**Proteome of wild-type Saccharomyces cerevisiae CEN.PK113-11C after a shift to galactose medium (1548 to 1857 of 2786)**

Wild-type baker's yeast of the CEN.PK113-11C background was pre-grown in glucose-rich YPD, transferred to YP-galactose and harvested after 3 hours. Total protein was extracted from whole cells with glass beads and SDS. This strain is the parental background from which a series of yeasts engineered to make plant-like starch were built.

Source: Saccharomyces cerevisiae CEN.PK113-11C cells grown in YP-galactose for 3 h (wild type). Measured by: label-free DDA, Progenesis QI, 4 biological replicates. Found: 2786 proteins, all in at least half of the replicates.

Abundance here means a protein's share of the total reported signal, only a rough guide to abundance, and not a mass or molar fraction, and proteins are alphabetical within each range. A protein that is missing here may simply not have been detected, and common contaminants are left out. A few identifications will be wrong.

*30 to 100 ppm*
gene name	protein name
ARG7	Arginine biosynthesis bifunctional protein ArgJ, mitochondrial
CENPK1137D_1011	Poly(A) polymerase
CENPK1137D_1012	Osh6p
CENPK1137D_1097	Mrpl20p
CENPK1137D_110	Nam7p
CENPK1137D_1101	Tgl4p
CENPK1137D_1124	Mtr2p
CENPK1137D_1143	Mrp49p
CENPK1137D_1197	Mitochondrial import inner membrane translocase subunit TIM16
CENPK1137D_121	Npl6p
CENPK1137D_1221	Actin-related protein 4
CENPK1137D_1226	Structural maintenance of chromosomes protein
CENPK1137D_1247	Mitochondrial import inner membrane translocase subunit TIM54
CENPK1137D_1269	RNA helicase
CENPK1137D_1349	Thymidylate kinase
CENPK1137D_1352	Ptk2p
CENPK1137D_1353	Cbf1p
CENPK1137D_1371	Indoleamine 2,3-dioxygenase
CENPK1137D_1434	Sulfite reductase [NADPH] subunit beta
CENPK1137D_147	Mgr3p
CENPK1137D_1489	Mitochondrial import inner membrane translocase subunit TIM17
CENPK1137D_1508	tRNA (adenine(58)-N(1))-methyltransferase catalytic subunit TRM61
CENPK1137D_1547	Kel3p
CENPK1137D_1563	Iron-sulfur cluster assembly protein
CENPK1137D_1571	Tbf1p
CENPK1137D_161	Pom152p
CENPK1137D_1661	Isoleucine--tRNA ligase, mitochondrial
CENPK1137D_1759	Ymc1p
CENPK1137D_1772	General negative regulator of transcription subunit
CENPK1137D_1794	Large ribosomal subunit protein mL43
CENPK1137D_1806	CDP-diacylglycerol--inositol 3-phosphatidyltransferase
CENPK1137D_1819	NADP-dependent oxidoreductase domain-containing protein
CENPK1137D_1820	Peroxisomal adenine nucleotide transporter 1
CENPK1137D_1896	mRNA-capping enzyme subunit beta
CENPK1137D_1920	non-specific serine/threonine protein kinase
CENPK1137D_1929	AP-3 complex subunit delta
CENPK1137D_1944	rRNA adenine N(6)-methyltransferase
CENPK1137D_1958	Uncharacterized protein
CENPK1137D_1969	S-adenosylmethionine decarboxylase proenzyme
CENPK1137D_2022	Rrp6p
CENPK1137D_2112	Arf3p
CENPK1137D_2172	IMP-specific 5'-nucleotidase 1
CENPK1137D_2239	Odc2p
CENPK1137D_229	Large ribosomal subunit protein bL28m
CENPK1137D_2296	Fsh3p
CENPK1137D_232	Mannosyl-oligosaccharide glucosidase
CENPK1137D_2321	Chromatin-remodeling complex ATPase
CENPK1137D_2373	Sorting nexin-3
CENPK1137D_2423	Replication factor C subunit 4
CENPK1137D_2444	Mdm20p
CENPK1137D_2462	Vnx1p
CENPK1137D_2478	Histone chaperone RTT106
CENPK1137D_2501	YNL181Wp-like protein
CENPK1137D_2513	Bni5p
CENPK1137D_2525	Nsg2p
CENPK1137D_2526	AN1-type domain-containing protein
CENPK1137D_2562	Protein PSU1
CENPK1137D_2590	DNA topoisomerase 2
CENPK1137D_2618	tRNA (adenine(58)-N(1))-methyltransferase non-catalytic subunit TRM6
CENPK1137D_2644	Uncharacterized protein
CENPK1137D_2672	Hrb1p
CENPK1137D_2675	Protein DOM34 homolog
CENPK1137D_2689	Pho91p
CENPK1137D_2691	tRNA-dihydrouridine synthase
CENPK1137D_2777	DNA polymerase epsilon catalytic subunit
CENPK1137D_2808	Csl4p
CENPK1137D_286	Cytochrome c oxidase assembly factor 6
CENPK1137D_2863	TBP-associated factor 6
CENPK1137D_2908	Alpha-1,3/1,6-mannosyltransferase ALG2
CENPK1137D_2914	Ybp2p
CENPK1137D_2997	Sulfhydryl oxidase
CENPK1137D_308	inorganic diphosphatase
CENPK1137D_3091	Serine/threonine-protein phosphatase
CENPK1137D_3110	Enp2p
CENPK1137D_314	Ceramide very long chain fatty acid hydroxylase
CENPK1137D_3168	choline-phosphate cytidylyltransferase
CENPK1137D_3186	Large ribosomal subunit protein uL3m
CENPK1137D_3211	Ski8p
CENPK1137D_3217	RRM domain-containing protein
CENPK1137D_3229	EKC/KEOPS complex subunit BUD32
CENPK1137D_3234	GTP cyclohydrolase 1
CENPK1137D_329	Large ribosomal subunit protein uL30m
CENPK1137D_3293	Threonylcarbamoyl-AMP synthase
CENPK1137D_3411	Tyrosine-protein phosphatase CDC14
CENPK1137D_3477	Protein ARG5,6, mitochondrial
CENPK1137D_3480	Vtc1p
CENPK1137D_3539	Pol5p
CENPK1137D_3540	Ribosome biogenesis protein NSA2 homolog
CENPK1137D_3569	Bem2p
CENPK1137D_3578	Chd1p
CENPK1137D_3582	CCA tRNA nucleotidyltransferase, mitochondrial
CENPK1137D_3589	Grx4p
CENPK1137D_3673	Afg3p
CENPK1137D_3727	Bug1p
CENPK1137D_373	Rsc9p
CENPK1137D_3782	37S ribosomal protein mrp10, mitochondrial
CENPK1137D_3809	Tsc13p
CENPK1137D_3864	Mitochondrial import inner membrane translocase subunit TIM22
CENPK1137D_3985	Sec1p
CENPK1137D_4091	RING-type E3 ubiquitin transferase
CENPK1137D_4106	Dpp1p
CENPK1137D_4137	Ssf2p
CENPK1137D_4141	Oms1p
CENPK1137D_4183	Gga1p
CENPK1137D_4252	Dynein light chain
CENPK1137D_4336	Gnp1p
CENPK1137D_4338	Succinate dehydrogenase assembly factor 3
CENPK1137D_4344	Grh1p
CENPK1137D_4420	Large ribosomal subunit protein mL49
CENPK1137D_4440	General negative regulator of transcription subunit 1
CENPK1137D_4639	acid phosphatase
CENPK1137D_4642	YBR096W-like protein
CENPK1137D_4687	Carboxypeptidase
CENPK1137D_4691	RNA helicase
CENPK1137D_4725	Sec66p
CENPK1137D_4802	Isw1p
CENPK1137D_4810	ribose-phosphate diphosphokinase
CENPK1137D_4839	Dug2p
CENPK1137D_4871	Pin4p
CENPK1137D_4890	GTP cyclohydrolase II
CENPK1137D_5021	Ted1p
CENPK1137D_5023	General negative regulator of transcription subunit
CENPK1137D_5050	thioredoxin-dependent peroxiredoxin
CENPK1137D_5064	Sgn1p
CENPK1137D_5101	YIR035Cp-like protein
CENPK1137D_5147	Hos4p
CENPK1137D_519	Cki1p
CENPK1137D_5199	Peptidyl-prolyl cis-trans isomerase
CENPK1137D_5215	Terpene cyclase/mutase family member
CENPK1137D_5240	Hxt5p
CENPK1137D_5242	Uncharacterized protein
CENPK1137D_5295	Large ribosomal subunit protein uL6m
CENPK1137D_5297	U3 small nucleolar ribonucleoprotein protein IMP3
CENPK1137D_5321	ATP-dependent RNA helicase DBP8
CENPK1137D_5338	Elongator complex protein 5
CENPK1137D_5339	Gpi16p
CENPK1137D_5351	Aim46p
CENPK1137D_598	Ccc1p
CENPK1137D_603	YLR225C-like protein
CENPK1137D_639	Xaa-Pro aminopeptidase
CENPK1137D_64	Arp9p
CENPK1137D_678	1-phosphatidylinositol 4-kinase
CENPK1137D_693	Chromatin structure-remodeling complex subunit SFH1
CENPK1137D_698	YLR326Wp-like protein
CENPK1137D_703	Mid2p
CENPK1137D_705	Hif1p
CENPK1137D_739	Iron-sulfur cluster biogenesis chaperone, mitochondrial
CENPK1137D_769	RNA helicase
CENPK1137D_779	Utp21p
CENPK1137D_867	Ribosome maturation protein SDO1
CENPK1137D_901	Uncharacterized protein
CENPK1137D_934	GAF domain-containing protein
CENPK1137D_948	Transcription initiation factor IIA subunit 2
CENPK1137D_949	Nup120p
LIP5	Lipoyl synthase, mitochondrial
LSM1	U6 snRNA-associated Sm-like protein LSm1

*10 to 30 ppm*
symbol	protein
CENPK1137D_10	Psp2p
CENPK1137D_1009	Adenylyl-sulfate kinase
CENPK1137D_1149	Transcription elongation factor 1 homolog
CENPK1137D_1179	Pmu1p
CENPK1137D_1185	Oxp1p
CENPK1137D_1194	Kti12p
CENPK1137D_1333	Nuclear pore complex protein Nup85
CENPK1137D_1340	Elongation of fatty acids protein
CENPK1137D_1451	EKC/KEOPS complex subunit GON7
CENPK1137D_1452	Mnn11p
CENPK1137D_1511	Alb1p
CENPK1137D_1553	Ribosome biogenesis protein NOP53
CENPK1137D_1566	Cox11p
CENPK1137D_1596	Msd1p
CENPK1137D_160	RNA helicase
CENPK1137D_1755	Exocyst complex component Sec8
CENPK1137D_1787	SMP-LTD domain-containing protein
CENPK1137D_1807	TLC domain-containing protein
CENPK1137D_182	Swp1p
CENPK1137D_1861	WD repeat-containing protein JIP5
CENPK1137D_1883	DNA-directed RNA polymerase III subunit RPC3
CENPK1137D_1918	Tyw1p
CENPK1137D_1919	Pgc1p
CENPK1137D_2105	Tcb1p
CENPK1137D_2111	DMAP1-binding domain-containing protein
CENPK1137D_2128	Tfc7p
CENPK1137D_2130	Cex1p
CENPK1137D_2267	Tma16p
CENPK1137D_2270	tRNA (guanine(10)-N(2))-methyltransferase
CENPK1137D_2297	Plp2p
CENPK1137D_2415	2'-phosphotransferase
CENPK1137D_2427	DNA mismatch repair protein MSH2
CENPK1137D_2477	Serine/threonine-protein kinase RIO2
CENPK1137D_2502	Rho5p
CENPK1137D_2565	AB hydrolase-1 domain-containing protein
CENPK1137D_2571	Histone deacetylase
CENPK1137D_2576	DNA polymerase
CENPK1137D_2598	Small ribosomal subunit protein uS13m
CENPK1137D_2747	tRNA pseudouridine(55) synthase
CENPK1137D_2796	Lem3p
CENPK1137D_2844	mRNA-capping enzyme subunit alpha
CENPK1137D_2883	Nup145p
CENPK1137D_289	Glutamate decarboxylase
CENPK1137D_2965	Calcium-transporting ATPase
CENPK1137D_2990	Mto1p
CENPK1137D_30	Mic17p
CENPK1137D_307	Rsn1p
CENPK1137D_3074	Voa1p
CENPK1137D_3113	Nat2p
CENPK1137D_3150	Transcription initiation factor IIF subunit alpha
CENPK1137D_3159	Xylulose kinase
CENPK1137D_3238	rRNA-processing protein EFG1
CENPK1137D_3240	Taf1p
CENPK1137D_3241	Rtt102p
CENPK1137D_3290	Nup49p
CENPK1137D_3304	Ari1p
CENPK1137D_3305	Alpha-mannosidase
CENPK1137D_3311	Ima1p
CENPK1137D_3397	calcium/calmodulin-dependent protein kinase
CENPK1137D_3413	assimilatory sulfite reductase (NADPH)
CENPK1137D_343	Lip1p
CENPK1137D_3476	Mot2p
CENPK1137D_3498	proline--tRNA ligase
CENPK1137D_3512	ribose-phosphate diphosphokinase
CENPK1137D_3518	Nup157p
CENPK1137D_3541	Lcp5p
CENPK1137D_3566	Aminotransferase class I/classII large domain-containing protein
CENPK1137D_3620	Anp1p
CENPK1137D_3623	DNA replication licensing factor MCM3
CENPK1137D_3652	Gim4p
CENPK1137D_3708	Nuclear pore complex protein
CENPK1137D_3780	Serine/threonine-protein phosphatase
CENPK1137D_3795	ATP-dependent RNA helicase DBP10
CENPK1137D_3823	Nhp10p
CENPK1137D_3834	Snq2p
CENPK1137D_394	Lysophospholipase NTE1
CENPK1137D_3962	Rub1p
CENPK1137D_3989	Transcription initiation factor TFIID subunit 10
CENPK1137D_404	Gal80p
CENPK1137D_4054	Cytochrome c oxidase protein 20, mitochondrial
CENPK1137D_4055	Hem1p
CENPK1137D_4074	Pam1p
CENPK1137D_4114	Signal recognition particle receptor subunit alpha homolog
CENPK1137D_4142	RING-type E3 ubiquitin transferase
CENPK1137D_416	EKC/KEOPS complex subunit CGI121
CENPK1137D_4180	Anthranilate phosphoribosyltransferase
CENPK1137D_4202	Bcs1p
CENPK1137D_4210	Uncharacterized protein
CENPK1137D_4260	Gpi17p
CENPK1137D_4313	Vps60p
CENPK1137D_435	Efficient mitochondria targeting-associated protein 19
CENPK1137D_4412	Tah1p
CENPK1137D_4421	Ribosome assembly protein 4
CENPK1137D_4455	Mgr1p
CENPK1137D_4466	Peptide-methionine (R)-S-oxide reductase
CENPK1137D_4480	3-isopropylmalate dehydrogenase
CENPK1137D_4493	Protein RER1
CENPK1137D_4502	Cwh43p
CENPK1137D_4558	Grx7p
CENPK1137D_4569	Sco2p
CENPK1137D_4594	Reb1p
CENPK1137D_4610	Mrp21p
CENPK1137D_469	Transmembrane 9 superfamily member
CENPK1137D_4714	glucan endo-1,3-beta-D-glucosidase
CENPK1137D_4750	Taf5p
CENPK1137D_4761	Urea amidolyase
CENPK1137D_4792	mRNA cap guanine-N7 methyltransferase
CENPK1137D_4799	ATPAse stabilizing protein 1
CENPK1137D_4825	Rei1p
CENPK1137D_4830	DNA mismatch repair protein HSM3
CENPK1137D_4837	Paf1p
CENPK1137D_4883	Protein transport protein SFT2
CENPK1137D_4895	Uncharacterized protein
CENPK1137D_4937	Cdc24p
CENPK1137D_494	Midasin
CENPK1137D_4980	Nup60p
CENPK1137D_4996	Swh1p
CENPK1137D_5026	Casein kinase II subunit alpha
CENPK1137D_5132	Sth1p
CENPK1137D_514	Dip2p
CENPK1137D_5161	Fmc1p
CENPK1137D_5194	Yrb2p
CENPK1137D_52	E2 ubiquitin-conjugating enzyme
CENPK1137D_5209	Ssf1p
CENPK1137D_5235	Rpf1p
CENPK1137D_529	glucan endo-1,3-beta-D-glucosidase
CENPK1137D_5309	Kel1p
CENPK1137D_5350	Altered inheritance of mitochondria protein 18, mitochondrial
CENPK1137D_5393	THIF-type NAD/FAD binding fold domain-containing protein
CENPK1137D_5404	Vacuolar protein sorting-associated protein 29
CENPK1137D_5406	Cbp2p
CENPK1137D_5429	PUA domain-containing protein
CENPK1137D_560	Vta1p
CENPK1137D_573	Pre-mRNA-processing factor 19
CENPK1137D_580	Ubiquinone biosynthesis protein
CENPK1137D_583	Ent2p
CENPK1137D_597	Msc3p
CENPK1137D_636	Ypt6p
CENPK1137D_68	Van1p
CENPK1137D_682	Imh1p
CENPK1137D_696	Pex30p
CENPK1137D_784	Uncharacterized protein
CENPK1137D_803	Serine/threonine-protein phosphatase
CENPK1137D_827	Sof1p
CENPK1137D_83	V-type proton ATPase subunit a
CENPK1137D_846	Nucleolar complex-associated protein 3
CENPK1137D_873	Sed5p
CENPK1137D_930	Lhs1p
CENPK1137D_965	Vps24p
DRE2	Fe-S cluster assembly protein DRE2
MDE1	Methylthioribulose-1-phosphate dehydratase
PIF1	ATP-dependent DNA helicase PIF1
TRM7	Putative tRNA (cytidine(32)/guanosine(34)-2'-O)-methyltransferase
UTR4	Enolase-phosphatase E1